Title: CHLRE_06g269950v5 (Uncharacterized protein) in Chlamydomonas reinhardtii

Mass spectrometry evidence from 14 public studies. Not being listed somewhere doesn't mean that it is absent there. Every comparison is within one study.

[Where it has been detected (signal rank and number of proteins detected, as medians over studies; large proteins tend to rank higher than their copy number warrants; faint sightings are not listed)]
- cultured cells	rank 250 of 2600 (11 studies, middle half 130 to 360)

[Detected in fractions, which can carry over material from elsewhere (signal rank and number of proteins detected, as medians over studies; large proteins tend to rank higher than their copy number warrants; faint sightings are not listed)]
- cultured cells, membranes	rank 58 of 1800 (1 study)
- cultured cells, thylakoids	rank 310 of 2200 (1 study)
- cilia	rank 280 of 1100 (1 study)